**Mycolicibacterium smegmatis MSMEG_4692 Uncharacterized protein MSMEG_4692/MSMEI_4575 [A0R1B5]**

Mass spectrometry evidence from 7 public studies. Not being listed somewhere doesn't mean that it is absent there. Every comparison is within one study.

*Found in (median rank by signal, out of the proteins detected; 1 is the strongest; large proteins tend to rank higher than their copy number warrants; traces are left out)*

  cultured cells: no. 310 of 2800 (7 studies, 7 to 540)

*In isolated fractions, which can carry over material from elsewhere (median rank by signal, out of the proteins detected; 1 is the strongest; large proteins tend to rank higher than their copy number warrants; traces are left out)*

  cultured cells, ribosomes: no. 95 of 3100 (1 study)

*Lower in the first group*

  zinc-limited vs zinc-replete medium, in Mycolicibacterium smegmatis mc2155 wild-type cultures: 3.5-fold (n=3)